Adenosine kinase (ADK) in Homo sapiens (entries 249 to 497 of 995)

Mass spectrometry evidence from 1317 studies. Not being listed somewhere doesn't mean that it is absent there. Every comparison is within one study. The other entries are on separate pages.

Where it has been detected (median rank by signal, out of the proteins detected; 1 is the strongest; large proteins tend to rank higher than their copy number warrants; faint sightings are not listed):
thrombus | #620 of 1800 (2 studies, 560 to 680)
skin | #860 of 3400 (9 studies, middle half 550 to 1000)
colorectal cancer organoids | #1200 of 6200 (3 studies, 660 to 1400)
SK-N-BE(2) cells (Homo sapiens with Human alphaherpesvirus 3) | #1100 of 5600 (1 study)
WPMY-1 cells | #820 of 3100 (1 study)
HepG2 cells | #1100 of 5800 (21 studies, middle half 780 to 1300)
MDA-MB-436 cells | #600 of 1600 (1 study)
brown adipocytes | #820 of 3100 (1 study)
double-positive cells | #1100 of 5800 (1 study)
Patu-T cells | #780 of 2800 (1 study)
dermal lymphatic endothelial cells | #1000 of 4600 (1 study)
lymphoblastoid cells | #900 of 3600 (2 studies, 840 to 960)
skin organoid epidermis | #1300 of 7100 (1 study)
THP-1 cells (Homo sapiens with Semliki Forest virus) | #1000 of 4900 (1 study)
SeAx cells | #880 of 3500 (1 study)
pericytes | #1200 of 6500 (1 study)
NLF cells | #900 of 3600 (1 study)
esophagus | #950 of 4000 (4 studies, 460 to 1200)
U-87 MG cells | #1300 of 7400 (3 studies, 840 to 1600)
luminal progenitor cells | #1200 of 5800 (1 study)
SNU-387 cells | #1200 of 6300 (2 studies, 270 to 2100)
peripheral blood mononuclear cells | #1200 of 5900 (5 studies, 500 to 1600)
A549-hACE2 cells | #1200 of 6700 (1 study)
OKF6/TERT1 cells | #980 of 4100 (1 study)
bone marrow stromal cells | #820 of 2800 (2 studies, 490 to 1100)
lung endothelial cells | #1400 of 8500 (1 study)
liver endothelial cells | #1400 of 8400 (1 study)
liver spheroids | #1200 of 5900 (1 study)
cultured cancer cells | #1400 of 8300 (1 study)
SUIT-2 cells | #740 of 2300 (2 studies, 680 to 790)
NCI-H838 cells | #860 of 3100 (1 study)
mesenchymal stem cells | #1200 of 6300 (3 studies, 1100 to 1400)
DLD-1 cells | #1000 of 4200 (8 studies, middle half 930 to 1100)
endothelial colony forming cells | #1400 of 8300 (1 study)
rectal cancer | #980 of 4000 (1 study)
HUVEC | #1300 of 6500 (5 studies, 720 to 2400)
A549-ACE2 cells (Homo sapiens with Severe acute respiratory syndrome coronavirus 2) | #1200 of 5700 (3 studies, 1200 to 2100)
reticulocytes | #530 of 1200 (1 study)
H1975 cells | #860 of 3000 (1 study)
LS1034 cells | #1400 of 7900 (1 study)
PANC-1 and stellate cell co-culture | #730 of 2200 (1 study)
ABC-1 cells | #900 of 3300 (1 study)
midbrain organoids | #1000 of 4400 (2 studies, 940 to 1100)
22Rv1 cells | #1100 of 5100 (8 studies, middle half 800 to 1400)
internal thoracic artery endothelial cells | #860 of 3000 (1 study)
A549-hACE2 cells (Homo sapiens with Severe acute respiratory syndrome coronavirus 2) | #1300 of 6700 (1 study)
prostate cancer organoids | #1300 of 7100 (1 study)
vertebra | #1200 of 5700 (1 study)
epidermis of skin equivalent | #950 of 3700 (1 study)
monocyte-derived macrophages | #1000 of 4300 (9 studies, middle half 680 to 1300)
MIA PaCa-2 cells | #1100 of 5100 (13 studies, middle half 890 to 1500)
gingival crevicular fluid | #470 of 880 (1 study)
medulloblastoma | #1400 of 7700 (2 studies, 1100 to 1600)
ReN-derived astrocytes | #770 of 2300 (1 study)
HPNE cells | #1100 of 4900 (1 study)
iPSC-derived neural stem cells | #620 of 1500 (1 study)
LS174T cells | #1100 of 4700 (2 studies, 1000 to 1200)
neuroblastoma cells | #980 of 3800 (1 study)
A549-ACE2 cells | #1200 of 5700 (3 studies, 1200 to 2200)
skull | #1000 of 4200 (2 studies, 570 to 1500)
MCF7-TR cells | #570 of 1300 (1 study)
HFFF-TERT fibroblasts (Homo sapiens with Human betaherpesvirus 5) | #1300 of 7000 (2 studies, 1200 to 1400)
head and neck squamous cell carcinoma tumor | #1500 of 9200 (1 study)
pancreatic cancer cell lines | #960 of 3500 (1 study)
ACHN cells | #950 of 3400 (1 study)
cardiac endothelial cells | #1500 of 8400 (1 study)
OSU-CLL cells | #470 of 840 (1 study)
HPDE cells | #820 of 2500 (1 study)
SNU-C5 cells (Homo sapiens with Escherichia coli) | #1600 of 9100 (1 study)
blood outgrowth endothelial cells | #1500 of 8300 (1 study)
EBC-1 cells | #1200 of 5000 (2 studies, 950 to 1400)
dermal interstitial fluid | #590 of 1300 (1 study)
neural stem cells | #1500 of 8400 (2 studies, 1400 to 1600)
BE(2)-C cells | #1200 of 5400 (2 studies, 720 to 1700)
bladder cancer cell lines | #1100 of 4900 (1 study)
saliva | #490 of 900 (1 study)
KM12L4a cells | #1200 of 5600 (1 study)
1321N1 cells | #1700 of 11000 (1 study)
neurons | #1200 of 5800 (1 study)
pericytes (Homo sapiens with Human immunodeficiency virus 1 with Severe acute respiratory syndrome coronavirus 2) | #1300 of 6500 (1 study)
A2780 cells | #1300 of 6100 (4 studies, 760 to 2000)
143B cells | #1100 of 4500 (1 study)
lens | #490 of 880 (2 studies, 400 to 580)
UT-7 cells | #1300 of 5900 (1 study)
HFF-1 cells (Homo sapiens with Human betaherpesvirus 5) | #1200 of 5100 (1 study)
osteoblasts | #1400 of 7100 (1 study)
iPSC-derived neural stem cells (Homo sapiens with Dengue virus) | #640 of 1500 (1 study)
EGI-1 cells | #1300 of 5800 (1 study)
breast | #1300 of 5900 (3 studies, 1000 to 1700)
LGG275 astrocytoma cells | #1200 of 5300 (1 study)
Ishikawa cells | #1200 of 5400 (2 studies, 1100 to 1400)
hematopoietic stem cells | #990 of 3500 (1 study)
foreskin fibroblasts | #920 of 3000 (3 studies, 720 to 1100)
HGEK-16 gingival keratinocytes (Homo sapiens with Aggregatibacter actinomycetemcomitans) | #970 of 3300 (1 study)
pericytes (Homo sapiens with Severe acute respiratory syndrome coronavirus 2) | #1400 of 6500 (1 study)
ECRF24 cells | #970 of 3300 (1 study)
olfactory neuroepithelial cells | #920 of 2900 (1 study)
pancreatic β-like cell spheroids | #820 of 2400 (1 study)
macrophages | #1000 of 3600 (2 studies, 530 to 1500)
SNU-C5 cells | #1500 of 8000 (1 study)
kidney tubulointerstitium | #1400 of 6800 (1 study)
metastatic pancreatic ductal adenocarcinoma tumor | #1400 of 7000 (1 study)
HT-1080 cells | #1200 of 5000 (5 studies, 1000 to 1900)
UM-UC-3 cells | #1100 of 4100 (2 studies, 930 to 1300)
JHOC-5 cells | #1400 of 6900 (2 studies, 460 to 2400)
pancreatic islets | #1200 of 4700 (3 studies, 1100 to 1400)
PEER cells | #1000 of 3400 (1 study)
RD cells (Homo sapiens with Enterovirus A71) | #870 of 2600 (1 study)
H226 cells | #960 of 3100 (1 study)
Huh1 cells | #1300 of 5900 (2 studies, 1300 to 1400)
uterine fluid | #850 of 2400 (1 study)
MelJuSo cells | #1200 of 5000 (2 studies, 830 to 1600)
AGS cells | #1300 of 5300 (3 studies, 1100 to 1300)
HEK293T cells | #1300 of 5400 (44 studies, middle half 1000 to 1600)
umbilical cord blood | #810 of 2200 (1 study)
U251 cells | #1300 of 5400 (3 studies, 840 to 1800)
SK-HEP-1 cells | #1100 of 3600 (1 study)
cancer-associated fibroblasts | #1400 of 6700 (2 studies)
microglia | #1500 of 7200 (1 study)
HEK293 cells | #1300 of 5700 (50 studies, middle half 1000 to 1800)
glomeruli | #1100 of 4000 (2 studies, 910 to 1300)
COR-L24 cells | #1600 of 8500 (1 study)
HGEK-16 gingival keratinocytes (Homo sapiens with Aggregatibacter aphrophilus) | #1000 of 3300 (1 study)
iPSC-derived neuronal cells | #1500 of 7600 (1 study)
KARPAS-45 cells | #1000 of 3400 (1 study)
epithelial cells | #940 of 2900 (1 study)
CD4+ T cells | #1500 of 7700 (3 studies, 1500 to 3500)
SNU-423 cells | #1400 of 6600 (1 study)
BeWo b30 cells | #1100 of 4000 (1 study)
peripheral blood leukocytes | #1100 of 4100 (1 study)
blood platelets | #1100 of 4100 (1 study)
AC16 cells (Homo sapiens with Severe acute respiratory syndrome coronavirus 2) | #1200 of 4400 (1 study)
anus | #900 of 2600 (1 study)
LM3 cells | #1300 of 5300 (1 study)
patient-derived tumoroids | #1400 of 6600 (1 study)
HEK293A cells | #1200 of 4400 (1 study)
HGEK-16 gingival keratinocytes (Homo sapiens with Aggregatibacter aphrophilus with Aggregatibacter actinomycetemcomitans) | #1000 of 3300 (1 study)
AML cells | #1400 of 5800 (4 studies, 490 to 3000)
esophageal epithelium | #890 of 2500 (1 study)
podocytes | #920 of 2700 (2 studies, 860 to 990)
iPSC-derived microglia | #1400 of 6500 (3 studies, 1300 to 1500)
HAP1 cells | #1500 of 7000 (12 studies, middle half 1200 to 1800)
HFFF2 cells | #1500 of 6700 (1 study)
Merkel cell carcinoma xenograft tumor (Homo sapiens with Mus musculus) | #1900 of 11000 (1 study)
ML-2 cells | #1400 of 5800 (1 study)
mammary xenograft tumor (Homo sapiens with Mus musculus) | #1600 of 8100 (1 study)
ALL-SIL cells | #1000 of 3300 (1 study)
bone marrow leukemic blasts | #840 of 2200 (1 study)
RD cells | #1600 of 7700 (2 studies, 1000 to 2100)
CD8+ CAR-T cells | #1400 of 6400 (1 study)
gastric cancer cell lines | #1600 of 7500 (1 study)
lymph node perfusate | #700 of 1500 (1 study)
lung | #1200 of 4000 (8 studies, middle half 1000 to 1400)
subcutaneous adipose tissue | #1000 of 3100 (4 studies, 640 to 1600)
melanoma | #1600 of 7300 (3 studies, 1400 to 1700)
renal proximal tubular epithelial cells | #1600 of 7500 (1 study)
SW1463 cells | #1700 of 8600 (1 study)
aortic endothelial cells | #1400 of 6100 (2 studies, 1300 to 1500)
medulloblastoma tumor | #1700 of 8300 (1 study)
bone marrow | #1100 of 3800 (2 studies, 1000 to 1200)
peripheral blood leukemia cells | #1400 of 5600 (3 studies, 1400 to 1700)
urothelial tumor cells | #1100 of 3700 (1 study)
tear fluid and conjunctival cells | #610 of 1100 (1 study)
adipocytes | #1100 of 3700 (2 studies, 1100 to 1200)
testis | #1400 of 5700 (1 study)
A549 cells | #1500 of 6400 (25 studies, middle half 1200 to 1700)
HGEK-16 gingival keratinocytes | #1000 of 3100 (1 study)
ACH-3P cells | #950 of 2600 (1 study)
A-498 cells | #1400 of 5300 (2 studies, 1100 to 1600)
HFF-1 cells (Homo sapiens with Monkeypox virus) | #1000 of 3000 (1 study)
VM-Cub-1 cells | #910 of 2400 (1 study)
glioma stem cells | #1700 of 8500 (2 studies, 1200 to 2200)
MDA-MB-415 cells | #1200 of 4000 (1 study)
colorectal adenoma | #1400 of 5200 (2 studies, 980 to 1700)
nasal secretions | #700 of 1400 (1 study)
stem cell-derived cardiomyocyte aggregates | #1200 of 4000 (1 study)
renal proximal tubular epithelial cells (Homo sapiens with BK polyomavirus) | #1600 of 7500 (1 study)
MM.1S cells | #1400 of 5600 (8 studies, middle half 990 to 1600)
LX-2 cells | #1600 of 7300 (2 studies, 660 to 2600)
enteroids | #1500 of 6300 (1 study)
pancreatic tumor | #1700 of 8200 (2 studies, 1700 to 1800)
HCT116 cells | #1400 of 5100 (34 studies, middle half 1100 to 1600)
A549 cells (Homo sapiens with Simian adenovirus Y25 with Severe acute respiratory syndrome coronavirus 2) | #1500 of 6400 (1 study)
monocytes (Homo sapiens with Zika virus) | #1000 of 2800 (1 study)
cerebral organoids | #1500 of 6100 (7 studies, 810 to 2700)
coronary artery smooth muscle cells | #1200 of 3600 (2 studies, 1100 to 1200)
mitral valve | #1000 of 3000 (1 study)
293T cells (Homo sapiens with Severe acute respiratory syndrome coronavirus 2) | #1700 of 7600 (1 study)
myocardium | #1500 of 6000 (1 study)
SW480 cells | #1500 of 6400 (8 studies, middle half 1100 to 1900)
A549 cells (Homo sapiens with Influenza B virus) | #1400 of 5300 (1 study)
Hs68 cells | #660 of 1200 (1 study)
brainstem | #1200 of 4000 (1 study)
HEL cells | #1400 of 5500 (1 study)
sonicate fluid | #1000 of 2700 (1 study)
SK-N-SH cells (Homo sapiens with Severe acute respiratory syndrome coronavirus 2) | #1300 of 4600 (1 study)
Caki-1 cells | #1000 of 2800 (2 studies, 830 to 1200)
adipose-derived stem cells | #1100 of 3100 (1 study)
fibroblasts | #1600 of 6800 (5 studies, 960 to 1800)
carotid atherosclerotic plaque | #1300 of 4400 (1 study)
colon organoids | #1100 of 3300 (3 studies, 1100 to 1400)
iPSC-derived dopaminergic neurons | #1800 of 8800 (1 study)
AMO-1 cells | #1200 of 3900 (2 studies, 730 to 1700)
P12-ICHIKAWA cells | #1100 of 3300 (1 study)
oocytes | #860 of 1900 (1 study)
LPS141 cells | #1600 of 6600 (1 study)
iPSC-derived neural cells | #1800 of 8300 (1 study)
A549 cells (Homo sapiens with Severe acute respiratory syndrome coronavirus 2) | #1300 of 4100 (4 studies, 880 to 2000)
drain fluid | #760 of 1500 (1 study)
thymus | #1100 of 3100 (1 study)
anterior lens capsule | #1500 of 5500 (1 study)
lung tumor | #1400 of 4700 (5 studies, 630 to 2400)
SH-SY5Y cells | #1700 of 7300 (14 studies, middle half 1400 to 1900)
pancreatic duct-like organoids | #1400 of 5200 (2 studies, 1300 to 1600)
OE33 cells | #1300 of 4600 (2 studies, 1300 to 1400)
RPTEC/TERT1 cells | #1200 of 3300 (2 studies, 1000 to 1300)
RKO cells | #1500 of 5600 (8 studies, middle half 1400 to 1600)
dermal fibroblasts | #1500 of 5300 (10 studies, middle half 970 to 2100)
right atrium | #1500 of 5200 (2 studies)
ARPE-19 cells | #1600 of 6600 (2 studies, 1300 to 1900)
H460 cells | #1400 of 4800 (2 studies, 1000 to 1700)
SK-N-BE(2)-C cells | #1400 of 4700 (1 study)
KMS-34 cells | #1400 of 4700 (1 study)
pancreatic cancer cells | #1700 of 7000 (2 studies, 1200 to 2200)
AML blasts | #1500 of 5800 (2 studies, 1500 to 1600)
pancreas | #1400 of 4500 (5 studies, 290 to 2700)
brain microvascular endothelial cells | #1400 of 4900 (5 studies, 1100 to 1800)
induced neurons | #1700 of 6700 (4 studies, 1300 to 1900)
CD34+ bone marrow cells | #1300 of 4100 (1 study)
A549 cells (Homo sapiens with Influenza A virus) | #1700 of 7100 (4 studies, 1200 to 3400)
BT-20 cells | #1600 of 6000 (2 studies, 900 to 2300)
glioblastoma cells | #1600 of 6400 (5 studies, 830 to 2400)
induced regulatory T cells | #1200 of 3500 (1 study)
HUVEC-CS cells | #1600 of 5900 (1 study)
astrocytes (Homo sapiens with Severe acute respiratory syndrome coronavirus 2) | #1500 of 5600 (1 study)
astrocytes (Homo sapiens with Human immunodeficiency virus 1 with Severe acute respiratory syndrome coronavirus 2) | #1500 of 5600 (1 study)
HepAD38 cells | #1400 of 4400 (1 study)
thyroid gland | #1300 of 4100 (2 studies, 1200 to 1400)
SiHa cells (Homo sapiens with Human papillomavirus type 16) | #1300 of 3900 (1 study)
telencephalic organoids | #1600 of 5900 (1 study)
H292 cells | #850 of 1700 (1 study)
DKFZ-BT40 cells | #1600 of 5600 (1 study)
3D intestinal model | #680 of 1100 (1 study)
skeletal muscle fibers | #960 of 2100 (2 studies, 880 to 1000)
pluripotent stem cell-derived neurons | #1300 of 4100 (1 study)
prostate cancer cells | #1900 of 8400 (2 studies, 1600 to 2200)
bone marrow reticulocytes | #870 of 1700 (1 study)
LOUCY cells | #1300 of 3600 (1 study)
Huh-7 Lunet cells | #1100 of 2700 (1 study)